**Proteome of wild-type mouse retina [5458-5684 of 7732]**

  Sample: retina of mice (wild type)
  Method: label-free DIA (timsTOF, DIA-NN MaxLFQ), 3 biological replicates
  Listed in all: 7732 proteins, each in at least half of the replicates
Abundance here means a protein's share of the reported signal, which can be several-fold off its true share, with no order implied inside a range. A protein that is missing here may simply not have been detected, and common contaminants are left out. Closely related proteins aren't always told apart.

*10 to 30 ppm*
  ABI gene family member 3 (Abi3) [Q8BYZ1]
  Actin-related protein 3B (Actr3b) [Q641P0]
  Adiponectin receptor protein 1 (Adipor1) [Q91VH1]
  Dolichyl-phosphate beta-glucosyltransferase (Alg5) [Q9DB25]
  Alsin (Als2) [Q920R0]
  Aly/REF export factor 2 (Alyref2) [Q9JJW6]
  Ankyrin repeat domain-containing protein 34B (Ankrd34b) [Q3UUF8]
  Serine/threonine-protein phosphatase 6 regulatory ankyrin repeat subunit B (Ankrd44) [B2RXR6]
  Anoctamin-8 (Ano8) [Q6PB70]
  Amine oxidase [copper-containing] 3 (Aoc3) [O70423]
  Armadillo-like helical domain-containing protein 3 (Armh3) [Q6PD19]
  Beclin 1-associated autophagy-related key regulator (Atg14) [Q8CDJ3]
  Copper-transporting ATPase 1 (Atp7a) [Q64430]
  Attractin (Atrn) [Q9WU60]
  Beta-secretase 1 (Bace1) [P56818]
  Protein BANP (Banp) [Q8VBU8]
  Bromodomain adjacent to zinc finger domain protein 2B (Baz2b) [A2AUY4]
  Barttin (Bsnd) [Q8VIM4]
  C2 calcium-dependent domain-containing protein 4C (C2cd4c) [Q5HZI2]
  Carbonic anhydrase-related protein 10 (Ca10) [P61215]
  Voltage-dependent N-type calcium channel subunit alpha-1B (Cacna1b) [O55017]
  Voltage-dependent L-type calcium channel subunit beta-2 (Cacnb2) [Q8CC27]
  Carbonyl reductase [NADPH] 2 (Cbr2) [P08074]
  Coiled-coil and C2 domain-containing protein 2A (Cc2d2a) [Q8CFW7]
  Complement component C1q receptor (Cd93) [O89103]
  Cyclin-dependent kinase 14 (Cdk14) [O35495]
  Cyclin-dependent kinase 19 (Cdk19) [Q8BWD8]
  Cyclin-dependent kinase inhibitor 1C (Cdkn1c) [P49919]
  Cerebellar degeneration-related protein 2-like (Cdr2l) [A2A6T1]
  Centrosomal protein of 135 kDa (Cep135) [Q6P5D4]
  Centrosomal protein of 41 kDa (Cep41) [Q99NF3]
  Centrosomal protein of 68 kDa (Cep68) [Q8C0D9]
  Choline kinase alpha (Chka) [O54804]
  Clustered mitochondria protein homolog (Cluh) [Q5SW19]
  Metal transporter CNNM1 (Cnnm1) [Q0GA42]
  CCR4-NOT transcription complex subunit 6-like (Cnot6l) [Q8VEG6]
  Contactin-associated protein like 5-1 (Cntnap5a) [Q0V8T9]
  Cytochrome c oxidase assembly factor 5 (Coa5) [Q99M07]
  Coilin (Coil) [Q5SU73]
  CST complex subunit CTC1 (Ctc1) [Q5SUQ9]
  Cullin-9 (Cul9) [Q80TT8]
  Cytochrome b-245 chaperone 1 (Cybc1) [Q3TYS2]
  Lanosterol 14-alpha demethylase (Cyp51a1) [Q8K0C4]
  DDB1- and CUL4-associated factor 6 (Dcaf6) [Q9DC22]
  ATP-dependent RNA helicase DDX24 (Ddx24) [Q9ESV0]
  Protein DENND6A (Dennd6a) [Q8BH65]
  Dipeptidyl peptidase 9 (Dpp9) [Q8BVG4]
  Protein EFR3 homolog B (Efr3b) [Q6ZQ18]
  Elongator complex protein 5 (Elp5) [Q99L85]
  Enkurin domain-containing protein 1 (Enkd1) [Q7TSV9]
  E1A-binding protein p400 (Ep400) [Q8CHI8]
  Ephrin type-A receptor 7 (Epha7) [Q61772]
  Histone-lysine N-methyltransferase EZH1 (Ezh1) [P70351]
  Acyl-CoA 6-desaturase (Fads2) [Q9Z0R9]
  Protein FAM3A (Fam3a) [Q9D8T0]
  Protein FAM91A1 (Fam91a1) [Q3UVG3]
  F-BAR domain only protein 2 (Fcho2) [Q3UQN2]
  Fasciculation and elongation protein zeta-1 (Fez1) [Q8K0X8]
  Protein FRA10AC1 homolog (Fra10ac1) [Q8BP78]
  Follistatin-related protein 1 (Fstl1) [Q62356]
  Gamma-aminobutyric acid receptor subunit rho-1 (Gabrr1) [P56475]
  Galactose-1-phosphate uridylyltransferase (Galt) [Q03249]
  Growth arrest-specific protein 1 (Gas1) [Q01721]
  Gem-associated protein 6 (Gemin6) [Q9CX53]
  Probable G-protein coupled receptor 162 (Gpr162) [Q3UN16]
  Golgi pH regulator (Gpr89) [Q8BS95]
  G protein pathway suppressor 2 (Gps2) [Q921N8]
  Glutathione peroxidase 3 (Gpx3) [P46412]
  GTP-binding protein 2 (Gtpbp2) [Q3UJK4]
  Protein HGH1 homolog (Hgh1) [Q8C3I8]
  Heparan-alpha-glucosaminide N-acetyltransferase (Hgsnat) [Q3UDW8]
  Hepatic leukemia factor (Hlf) [Q8BW74]
  Homeobox-containing protein 1 (Hmbox1) [Q8BJA3]
  Homer protein homolog 2 (Homer2) [Q9QWW1]
  HCLS1-binding protein 3 (Hs1bp3) [Q3TC93]
  Heat shock factor protein 1 (Hsf1) [P38532]
  Interferon-induced 35 kDa protein homolog (Ifi35) [Q9D8C4]
  Insulin-like growth factor-binding protein 7 (Igfbp7) [Q61581]
  Immunoglobulin-like domain-containing receptor 2 (Ildr2) [B5TVM2]
  Inverted formin-2 (Inf2) [Q0GNC1]
  SOSS complex subunit C (Inip) [Q3TXT3]
  Phosphatidylinositide phosphatase SAC2 (Inpp5f) [Q8CDA1]
  Inositol polyphosphate 5-phosphatase K (Inpp5k) [Q8C5L6]
  Phosphatidylinositol 3,4,5-trisphosphate 5-phosphatase 2 (Inppl1) [Q6P549]
  IQ calmodulin-binding motif-containing protein 1 (Iqcb1) [Q8BP00]
  Insulin gene enhancer protein ISL-1 (Isl1) [P61372]
  Integrin alpha-5 (Itga5) [P11688]
  Junctional cadherin 5-associated protein (Jcad) [Q5DTX6]
  KAT8 regulatory NSL complex subunit 1 (Kansl1) [Q80TG1]
  KAT8 regulatory NSL complex subunit 2 (Kansl2) [Q8BQR4]
  KAT8 regulatory NSL complex subunit 3 (Kansl3) [A2RSY1]
  Histone acetyltransferase KAT6A (Kat6a) [Q8BZ21]
  G protein-activated inward rectifier potassium channel 1 (Kcnj3) [P63250]
  BTB/POZ domain-containing protein KCTD2 (Kctd2) [Q8CEZ0]
  Kinesin heavy chain isoform 5A (Kif5a) [P33175]
  Protein KRI1 homolog (Kri1) [Q8VDQ9]
  Laminin subunit alpha-5 (Lama5) [Q61001]
  Leukocyte receptor cluster member 8 homolog (Leng8) [Q8CBY3]
  LHFPL tetraspan subfamily member 4 protein (Lhfpl4) [Q5U4E0]
  LIM/homeobox protein Lhx4 (Lhx4) [P53776]
  Leucine-rich repeat and immunoglobulin-like domain-containing nogo receptor-interacting protein 3 (Lingo3) [Q6GQU6]
  Lysosomal acid lipase/cholesteryl ester hydrolase (Lipa) [Q9Z0M5]
  Leishmanolysin-like peptidase (Lmln) [Q8BMN4]
  Lysophosphatidic acid receptor 1 (Lpar1) [P61793]
  Ligand-dependent nuclear receptor-interacting factor 1 (Lrif1) [Q8CDD9]
  U6 snRNA-associated Sm-like protein LSm1 (Lsm1) [Q8VC85]
  LYR motif-containing protein 9 (Lyrm9) [Q3UN90]
  Transcription factor MafG (Mafg) [O54790]
  Melanoma-associated antigen E1 (Magee1) [Q6PCZ4]
  Mediator of RNA polymerase II transcription subunit 18 (Med18) [Q9CZ82]
  tRNA (guanine-N(7)-)-methyltransferase (Mettl1) [Q9Z120]
  Major facilitator superfamily domain-containing protein 4A (Mfsd4a) [Q6PDC8]
  Muskelin (Mkln1) [O89050]
  Membrane protein MLC1 (Mlc1) [Q8VHK5]
  Molybdenum cofactor biosynthesis protein 1 (Mocs1) [Q5RKZ7]
  M-phase phosphoprotein 8 (Mphosph8) [Q3TYA6]
  Large ribosomal subunit protein uL13m (Mrpl13) [Q9D1P0]
  Large ribosomal subunit protein uL2m (Mrpl2) [Q9D773]
  Large ribosomal subunit protein mL37 (Mrpl37) [Q921S7]
  Large ribosomal subunit protein mL39 (Mrpl39) [Q9JKF7]
  Large ribosomal subunit protein mL66 (Mrps18a) [Q99N85]
  Small ribosomal subunit protein uS3m (Mrps24) [Q9CQV5]
  Small ribosomal subunit protein uS5m (Mrps5) [Q99N87]
  Myocardin-related transcription factor A (Mrtfa) [Q8K4J6]
  DNA mismatch repair protein Msh3 (Msh3) [P13705]
  Bifunctional methylenetetrahydrofolate dehydrogenase/cyclohydrolase 2, mitochondrial (Mthfd2l) [D3YZG8]
  Mitochondrial ubiquitin ligase activator of NFKB 1 (Mul1) [Q8VCM5]
  Nuclear receptor coactivator 7 (Ncoa7) [Q6DFV7]
  Ribosome quality control complex subunit NEMF (Nemf) [Q8CCP0]
  MKI67 FHA domain-interacting nucleolar phosphoprotein (Nifk) [Q91VE6]
  Neuroligin-1 (Nlgn1) [Q99K10]
  Serine/threonine-protein kinase NLK (Nlk) [O54949]
  28S rRNA (cytosine-C(5))-methyltransferase (Nop2) [Q922K7]
  NOP protein chaperone 1 (Nopchap1) [Q9CX66]
  Nephrocystin-1 (Nphp1) [Q9QY53]
  Neuronal vesicle trafficking-associated protein 1 (Nsg1) [Q62092]
  Cytosolic Fe-S cluster assembly factor NUBP2 (Nubp2) [Q9R061]
  Protein numb homolog (Numb) [Q9QZS3]
  Outer dense fiber protein 2 (Odf2) [A3KGV1]
  Centriole and centriolar satellite protein OFD1 (Ofd1) [Q80Z25]
  Oxysterol-binding protein-related protein 8 (Osbpl8) [B9EJ86]
  Pantothenate kinase 2, mitochondrial (Pank2) [Q7M753]
  Progestin and adipoQ receptor family member 4 (Paqr4) [Q9JJE4]
  Poly [ADP-ribose] polymerase 2 (Parp2) [O88554]
  Protocadherin beta-14 (Pcdhb14) [Q6PB90]
  High affinity 3',5'-cyclic-AMP phosphodiesterase 7A (Pde7a) [P70453]
  Peroxisomal ATPase PEX1 (Pex1) [Q5BL07]
  Peroxisomal biogenesis factor 3 (Pex3) [Q9QXY9]
  Pyridoxal phosphate phosphatase PHOSPHO2 (Phospho2) [Q9D9M5]
  GPI ethanolamine phosphate transferase 3, catalytic subunit (Pigo) [Q9JJI6]
  1-phosphatidylinositol 4,5-bisphosphate phosphodiesterase beta-3 (Plcb3) [P51432]
  1-phosphatidylinositol 4,5-bisphosphate phosphodiesterase delta-3 (Plcd3) [Q8K2J0]
  Pleckstrin homology domain-containing family A member 2 (Plekha2) [Q9ERS5]
  Phospholipid phosphatase 1 (Plpp1) [Q61469]
  Plastin-1 (Pls1) [Q3V0K9]
  Protein phosphatase 1 regulatory subunit 37 (Ppp1r37) [Q8BKR5]
  5'-AMP-activated protein kinase subunit beta-1 (Prkab1) [Q9R078]
  Glutaminyl-peptide cyclotransferase-like protein (Qpctl) [Q8BH73]
  Ras-associating and dilute domain-containing protein (Radil) [Q69Z89]
  Ras-specific guanine nucleotide-releasing factor RalGPS2 (Ralgps2) [Q9ERD6]
  N-acylglucosamine 2-epimerase (Renbp) [P82343]
  Replication factor C subunit 3 (Rfc3) [Q8R323]
  Man(5)GlcNAc(2)-PP-dolichol translocation protein RFT1 (Rft1) [Q8C3B8]
  Regulating synaptic membrane exocytosis protein 2 (Rims2) [Q9EQZ7]
  Ribonuclease T2-A (Rnaset2a/Rnaset2b) [C0HKG5]
  RING finger protein 141 (Rnf141) [Q99MB7]
  mRNA-capping enzyme (Rngtt) [O55236]
  Sodium channel protein type 2 subunit alpha (Scn2a) [B1AWN6]
  Succinate dehydrogenase assembly factor 4, mitochondrial (Sdhaf4) [Q8BTE0]
  Septin-10 (Septin10) [Q8C650]
  Corticosteroid-binding globulin (Serpina6) [Q06770]
  Neuroserpin (Serpini1) [O35684]
  SH3 and PX domain-containing protein 2B (Sh3pxd2b) [A2AAY5]
  SH3 and multiple ankyrin repeat domains protein 1 (Shank1) [D3YZU1]
  Superkiller complex protein 2 (Skic2) [Q6NZR5]
  Solute carrier family 12 member 9 (Slc12a9) [Q99MR3]
  Monocarboxylate transporter 3 (Slc16a8) [O35308]
  Peroxisomal membrane protein PMP34 (Slc25a17) [O70579]
  Mitochondrial glutathione transporter SLC25A40 (Slc25a40) [Q8BGP6]
  Proton myo-inositol cotransporter (Slc2a13) [Q3UHK1]
  Probable proton-coupled zinc antiporter SLC30A3 (Slc30a3) [P97441]
  Solute carrier family 41 member 3 (Slc41a3) [Q921R8]
  Guanine nucleotide exchange protein SMCR8 (Smcr8) [Q3UMB5]
  Extracellular superoxide dismutase [Cu-Zn] (Sod3) [O09164]
  Spartin (Spart) [Q8R1X6]
  Protein spire homolog 1 (Spire1) [Q52KF3]
  Alpha-N-acetylneuraminide alpha-2,8-sialyltransferase (St8sia1) [Q64687]
  Stromal interaction molecule 2 (Stim2) [P83093]
  TGF-beta-activated kinase 1 and MAP3K7-binding protein 1 (Tab1) [Q8CF89]
  Transcription initiation factor TFIID subunit 1 (Taf1) [Q80UV9]
  RISC-loading complex subunit TARBP2 (Tarbp2) [P97473]
  Threonine aspartase 1 (Tasp1) [Q8R1G1]
  TBC1 domain family member 12 (Tbc1d12) [Q6A039]
  Testis development-related protein (Tdrp) [Q8C5P7]
  Teneurin-3 (Tenm3) [Q9WTS6]
  Transforming growth factor beta-2 proprotein (Tgfb2) [P27090]
  Transforming growth factor-beta receptor-associated protein 1 (Tgfbrap1) [Q3UR70]
  Protein TMED8 (Tmed8) [Q3UHI4]
  Transmembrane protein 132A (Tmem132a) [Q922P8]
  Transmembrane protein 41A (Tmem41a) [Q9D8U2]
  Translocating chain-associated membrane protein 1 (Tram1) [Q91V04]
  E3 ubiquitin-protein ligase Trim36 (Trim36) [Q80WG7]
  tRNA (guanine(27)-N(2))-dimethyltransferase (Trmt1l) [A2RSY6]
  Tetratricopeptide repeat protein 4 (Ttc4) [Q8R3H9]
  Protein tweety homolog 2 (Ttyh2) [Q3TH73]
  Gamma-tubulin complex component 2 (Tubgcp2) [Q921G8]
  Speckle targeted PIP5K1A-regulated poly(A) polymerase (Tut1) [Q8R3F9]
  Twinfilin-2 (Twf2) [Q9Z0P5]
  Ubiquitin-associated and SH3 domain-containing protein B (Ubash3b) [Q8BGG7]
  Ubiquitin-protein ligase E3B (Ube3b) [Q9ES34]
  Usherin (Ush2A) [Q2QI47]
  Ubiquitin carboxyl-terminal hydrolase 12 (Usp12) [Q9D9M2]
  Vezatin (Vezt) [Q3ZK22]
  WASH complex subunit 5 (Washc5) [Q8C2E7]
  Protein YIF1A (Yif1a) [Q91XB7]
  Zinc finger and BTB domain-containing protein 20 (Zbtb20) [Q8K0L9]
  Zinc finger CCCH domain-containing protein 8 (Zc3h8) [Q9JJ48]
  Zinc finger TRAF-type-containing protein 1 (Zftraf1) [P0DW87]
  Zinc fingers and homeoboxes protein 2 (Zhx2) [Q8C0C0]
  Zinc fingers and homeoboxes protein 3 (Zhx3) [Q8C0Q2]
  Zinc finger protein 260 (Znf260) [Q62513]
  Zinc finger protein 318 (Znf318) [Q99PP2]
  Zinc finger protein 536 (Znf536) [Q8K083]
  E3 ubiquitin-protein ligase ZNF598 (Znf598) [Q80YR4]
  Zinc finger protein 865 (Znf865) [Q3U3I9]
  Zinc-regulated GTPase metalloprotein activator 1 (Zng1) [Q8VEH6]
  Protein zyg-11 homolog B (Zyg11b) [Q3UFS0]